Coiled-coil domain-containing protein 191 (CCDC191) in Homo sapiens [Q8NCU4]

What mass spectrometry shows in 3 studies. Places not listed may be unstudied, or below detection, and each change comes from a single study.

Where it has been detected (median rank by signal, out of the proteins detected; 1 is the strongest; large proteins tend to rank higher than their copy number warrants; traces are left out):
- pancreatic cancer cells	no. 3800 of 6300 (1 study)
- SW620 cells	no. 5200 of 7900 (1 study)
- SW480 cells	no. 5500 of 7900 (1 study)

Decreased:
- ancestral SARS-CoV-2 (7 days) vs not infected — human Calu-3 lung adenocarcinoma cells — 1.4× (n=3)
- alpha variant SARS-CoV-2 (7 days) vs not infected — human Calu-3 lung adenocarcinoma cells — 2.4× (n=3)